== At2g32040 Folate-biopterin transporter 1, chloroplastic in Arabidopsis thaliana ==

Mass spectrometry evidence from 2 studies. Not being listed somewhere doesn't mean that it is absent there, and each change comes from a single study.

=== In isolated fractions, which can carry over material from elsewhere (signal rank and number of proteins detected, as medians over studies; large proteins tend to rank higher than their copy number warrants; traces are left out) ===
• seed, polysomes	#1200 of 5300 (1 study)
• seed, monosomes	#1700 of 6300 (1 study)

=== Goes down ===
• imbibed (48 h) vs after-ripened seeds, monosomal fraction, in seeds of Arabidopsis thaliana accession Col-0: 5.1× (n=3)
• imbibed (48 h) vs after-ripened seeds, monosomal fraction, in seeds of Arabidopsis thaliana accession Cvi-0: 2.9× (n=3)
• lon1-1 mutant vs wild type Col-0, in 8-day-old dark-grown seedlings of Arabidopsis thaliana: 2.2× (n=3)